## TG 18:1_18:2_24:6

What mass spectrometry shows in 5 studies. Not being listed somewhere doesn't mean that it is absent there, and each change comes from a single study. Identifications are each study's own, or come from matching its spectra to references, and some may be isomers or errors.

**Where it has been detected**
  liver (Mus musculus): 2 studies
  adrenal gland (Mus musculus): 1 study
  brown adipose tissue (Mus musculus): 1 study
  kidney (Mus musculus): 1 study
  skeletal muscle (Mus musculus): 1 study
  white adipose tissue (Mus musculus): 1 study
  lung airways (Mus musculus): 1 study
  blood serum (Mus musculus): 1 study

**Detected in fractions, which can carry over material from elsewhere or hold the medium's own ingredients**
  skeletal muscle, mitochondria (Mus musculus): 1 study

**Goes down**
  brown adipose tissue of 8-10 week old male C57BL/6J mice; Fads2 knockout vs wild type: 1.9x (n=3)
  liver of 8-10 week old male C57BL/6J mice; Fads2 knockout vs wild type: 3.4x (n=3)
  skeletal muscle of 8-10 week old male C57BL/6J mice; Fads2 knockout vs wild type: 2x (n=3)